# Homo sapiens Transcription factor E2F2 (E2F2) [Q14209]

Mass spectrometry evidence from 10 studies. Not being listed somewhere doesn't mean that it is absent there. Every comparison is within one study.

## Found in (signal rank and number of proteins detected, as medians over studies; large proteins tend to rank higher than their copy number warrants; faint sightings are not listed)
iPSC-derived dopaminergic neurons — no. 5900 of 8800 (1 study)

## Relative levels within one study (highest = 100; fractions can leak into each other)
HCC70 cells 100, LCC2 cells 37, HCC1187 cells 34, HCC1937 cells 33, down to SK-BR-3 cells 15
HCC1599 cells 100, MDA-MB-468 cells 80, HCC1937 cells 56, HCC2157 cells 48, down to SUM185PE cells 26
380 cells 100, MHH-CALL-3 cells 96, COG-LL-317 cells 72, KARPAS-45 cells 71, down to COG-LL-356h cells 22

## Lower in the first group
gefitinib (48 h) vs untreated, both with control siRNA, in human A431 epidermoid carcinoma cells: 1.7× (n=3)
palbociclib (24 h) vs DMSO, in human MM.1S multiple myeloma cells: 2.5× (n=2)
YKL-06-102 (24 h) vs DMSO, in human MM.1S multiple myeloma cells: 3× (n=2)

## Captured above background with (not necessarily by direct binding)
TurboID-HMGB2 pull-down vs nuclear-localized TurboID control, in streptavidin pull-downs of biotinylated proteins from human A375 melanoma cells expressing TurboID-HMGB2 vs streptavidin pull-downs of biotinylated proteins from human A375 melanoma cells expressing nuclear-localized TurboID: 2.8× (n=3)

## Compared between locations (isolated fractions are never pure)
nucleus vs whole cell input, in human neural stem cells: 2.3× higher (n=4)

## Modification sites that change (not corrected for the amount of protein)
K270 acetylation (Q14209): MS-275 (3 µM, 24 h) vs untreated, in human HAP1 cells: 1.8× lower (n=3)
S117 phosphorylation (Q14209): 30 min anti-IgM stimulation vs unstimulated, both with DMSO solvent, in human BL-2 Burkitt lymphoma cells: 1.4× higher (n=2)